== Tc00.1047053507017.40 – 2-hydroxy-3-oxopropionate reductase, putative in Trypanosoma cruzi ==

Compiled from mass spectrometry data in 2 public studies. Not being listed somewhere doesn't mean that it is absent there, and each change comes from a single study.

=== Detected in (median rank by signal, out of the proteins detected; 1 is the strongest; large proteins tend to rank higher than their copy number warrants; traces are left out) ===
- amastigotes; rank 1100 of 4700 (1 study)
- trypomastigotes; rank 1200 of 3400 (1 study)
- cultured cells; rank 980 of 1900 (1 study)
- epimastigotes; rank 2000 of 7500 (1 study)